## Clnk Cytokine-dependent hematopoietic cell linker in Mus musculus [Q9QZE2]

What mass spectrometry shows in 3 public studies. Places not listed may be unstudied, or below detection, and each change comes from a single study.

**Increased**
  SGC-0946 vs DMSO [mouse CD8 T cells activated and expanded in culture for 8 days]: 4x (n=4)
  IL-4 and IL-33 vs untreated [cultured primary mouse mast cells]: 2.6x (n=4)

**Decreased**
  IL-1β and IL-23 (psoriatic) vs IL-7 alone (homeostatic) [in vitro-expanded IL-17-producing γδ T cells from mouse lymph nodes]: 1.8x (n=12)